Title: Arrb1 – Beta-arrestin-1 in Rattus norvegicus

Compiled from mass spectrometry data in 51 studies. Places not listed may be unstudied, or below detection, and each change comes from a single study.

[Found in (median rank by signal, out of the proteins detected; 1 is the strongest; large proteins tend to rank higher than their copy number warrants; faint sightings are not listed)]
• medial prefrontal cortex [no. 740 of 4500 (1 study)]
• lung [no. 840 of 5100 (3 studies, 750 to 880)]
• glomerulus [no. 1100 of 6200 (1 study)]
• PC12 cells [no. 960 of 3600 (3 studies, 610 to 2500)]
• nucleus accumbens [no. 1200 of 5900 (2 studies, 1000 to 1500)]
• lateral septum [no. 1000 of 3800 (1 study)]
• medial amygdala [no. 1100 of 4500 (1 study)]
• hippocampus [no. 1200 of 4400 (9 studies, middle half 1200 to 1400)]
• cerebellar white matter [no. 1500 of 4900 (1 study)]
• neocortex [no. 1200 of 3300 (1 study)]
• brain [no. 1200 of 3000 (8 studies, middle half 1200 to 1300)]
• NR8383 cells [no. 1900 of 6000 (1 study)]
• frontal cortex [no. 1900 of 5800 (2 studies, 1200 to 2600)]
• cerebellum molecular layer [no. 1900 of 5100 (1 study)]
• cultured neuronal cells [no. 2200 of 6300 (1 study)]
• right atrium [no. 2100 of 5700 (1 study)]
• neurointermediate lobe of pituitary [no. 2300 of 7400 (2 studies, 2200 to 2500)]
• left atrium [no. 2100 of 5600 (1 study)]
• kidney tubules [no. 2200 of 5900 (1 study)]
• cortical neurons [no. 2000 of 4700 (1 study)]
• spinal cord [no. 2200 of 5500 (4 studies, 1100 to 3700)]
• cardiomyocytes [no. 2200 of 5500 (1 study)]
• spleen [no. 1500 of 2600 (1 study)]
• thymus [no. 1900 of 3800 (1 study)]
• right ventricle [no. 2400 of 5300 (1 study)]
• kidney [no. 2600 of 6200 (4 studies, 1800 to 3200)]
• left ventricle [no. 2600 of 5400 (1 study)]
• primitive heart tube [no. 3000 of 7100 (1 study)]
• heart primordium [no. 3100 of 7200 (1 study)]
• trigeminal ganglion [no. 2600 of 4800 (1 study)]
• bone marrow mesenchymal stromal cells [no. 3600 of 7300 (1 study)]
• submandibular gland [no. 2900 of 4700 (1 study)]
• heart [no. 3600 of 6400 (3 studies, 2200 to 4100)]
• INS-1E cells [no. 6600 of 10000 (1 study)]

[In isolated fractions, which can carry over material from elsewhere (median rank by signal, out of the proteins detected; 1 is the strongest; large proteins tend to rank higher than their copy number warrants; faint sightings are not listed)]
• frontal cortex, synaptosomes [no. 1600 of 6700 (1 study)]

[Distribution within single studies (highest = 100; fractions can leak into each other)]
• lung 100, brain 76, spleen 28, kidney 24, down to testis 3
• lung 100, kidney 35, skeletal muscle 19, testis 9

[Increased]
• ventricular heart tissue of 3-week-old rats | Rbm20 knockout vs wild type | 1.7× (n=8)

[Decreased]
• colonic epithelial cells isolated from male Wistar Munich rats | bile acid diet (1% w/w, 10 days) vs control diet | 1.3× (n=5)

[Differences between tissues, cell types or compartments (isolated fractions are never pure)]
• Rattus norvegicus INS-1E cells | cytoplasm vs total lysate | 2.2× higher (n=3)
• Rattus norvegicus | kidney vs lung | 3.7× lower (n=8, technical repeats)
• Rattus norvegicus | liver vs brain | 7× lower (n=8, technical repeats)
• Rattus norvegicus | lung vs kidney | 2.7× higher (n=4)
• Rattus norvegicus | leg muscle vs kidney | 1.7× lower (n=4)
• Rattus norvegicus | testis vs kidney | 3.7× lower (n=4)